**PLEOSDRAFT_1088534 Protein priA in Pleurotus ostreatus**

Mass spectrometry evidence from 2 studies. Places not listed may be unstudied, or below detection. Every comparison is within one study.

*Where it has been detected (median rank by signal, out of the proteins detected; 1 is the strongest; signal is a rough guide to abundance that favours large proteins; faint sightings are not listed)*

- cultured cells: #2500 of 3900 (1 study)

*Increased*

- Pleurotus ostreatus mycelium grown in submerged culture | 30% glucose/70% xylose vs glucose only as carbon source | 1.7× (n=2)

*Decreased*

- Pleurotus ostreatus mycelium grown in submerged culture | xylose only vs glucose only as carbon source | 2.1× (n=2)